# PA14_04030 – Putative lysophospholipase, Pseudomonas aeruginosa

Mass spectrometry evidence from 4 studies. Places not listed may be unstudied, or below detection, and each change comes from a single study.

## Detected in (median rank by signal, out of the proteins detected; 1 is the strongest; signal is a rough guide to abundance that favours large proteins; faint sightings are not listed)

cultured cells  #2100 of 3600 (2 studies, 1900 to 2300)

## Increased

Pseudomonas aeruginosa PA14 cells grown in metal-replete chemically defined medium; 10 µM calprotectin vs untreated: 1.8× (n=5)
Pseudomonas aeruginosa PA14 liquid cultures; 3 h vs 1 h of growth: 2× (n=4)